## V-type proton ATPase subunit B, kidney isoform (ATP6V1B1), Bos taurus [P31407]

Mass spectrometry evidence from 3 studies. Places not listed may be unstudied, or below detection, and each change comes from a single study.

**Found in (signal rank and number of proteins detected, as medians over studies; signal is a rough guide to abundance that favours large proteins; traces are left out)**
- kidney	#1900 of 5200 (1 study)
- submandibular gland	#1900 of 3100 (1 study)
- rumen epithelium	#2000 of 3000 (1 study)